**Synephrine**

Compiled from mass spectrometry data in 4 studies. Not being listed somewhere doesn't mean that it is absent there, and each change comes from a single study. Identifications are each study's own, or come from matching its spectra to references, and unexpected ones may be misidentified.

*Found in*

- mother bulb (Corydalis yanhusuo)	1 study
- son bulb (Corydalis yanhusuo)	1 study
- urine (Homo sapiens)	1 study
- feces (Mus musculus)	1 study
- cerebral cortex (Rattus norvegicus)	1 study

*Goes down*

- mother bulbs of field-grown Corydalis yanhusuo | maturity period vs expansion period | 2.6-fold (n=3)
- son bulbs of field-grown Corydalis yanhusuo | maturity period vs expansion period | 1.7-fold (n=3)